## Candida albicans MET3 (Sulfate adenylyltransferase) [Q9Y872]

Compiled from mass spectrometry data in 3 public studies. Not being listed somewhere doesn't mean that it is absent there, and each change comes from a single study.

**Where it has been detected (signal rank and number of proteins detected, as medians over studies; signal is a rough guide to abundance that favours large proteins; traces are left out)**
- cultured cells; #420 of 3600 (3 studies, 400 to 1600)

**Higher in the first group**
- 15 min copper stress vs before copper, wild type — Candida albicans cells — 2× (n=3)
- 60 min copper stress vs before copper, wild type — Candida albicans cells — 2.5× (n=2)

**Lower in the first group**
- YNB-NAG vs YNB minimal medium — Candida albicans SC5314 cells — 2.9× (n=4)
- Lee medium vs YNB minimal medium — Candida albicans SC5314 cells — 3.3× (n=4)
- Spider medium vs YNB minimal medium — Candida albicans SC5314 cells — 1.9× (n=4)